**Bacteroides thetaiotaomicron BT_4361 Tetratricopeptide repeat protein**

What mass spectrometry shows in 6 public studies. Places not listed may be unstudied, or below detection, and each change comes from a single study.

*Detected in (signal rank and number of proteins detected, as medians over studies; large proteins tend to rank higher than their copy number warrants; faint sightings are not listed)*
* cultured cells (Bacteroides thetaiotaomicron with Agathobacter rectalis)	rank 1100 of 2000 (1 study)
* cultured cells	rank 1100 of 1900 (4 studies, 690 to 1200)

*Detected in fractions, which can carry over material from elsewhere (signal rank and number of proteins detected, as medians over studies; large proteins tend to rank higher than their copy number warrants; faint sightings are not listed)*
* cultured cells, membranes	rank 320 of 3200 (1 study)

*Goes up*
* Bacteroides thetaiotaomicron VPI-5482 cultures in minimal medium | egg-white protein vs glucose as sole carbon source | 2.7x (n=3)
* Bacteroides thetaiotaomicron VPI-5482 cultures in minimal medium | mucin vs glucose as sole carbon source | 2.1x (n=3)
* Bacteroides thetaiotaomicron VPI-5482 cultures in minimal medium | soy protein vs glucose as sole carbon source | 2.2x (n=3)

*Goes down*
* outer membrane vesicles from cultures of Bacteroides thetaiotaomicron VPI-5482 | glucose-6-phosphate dehydrogenase (BT1221) deletion vs wild type | 1.8x (n=5)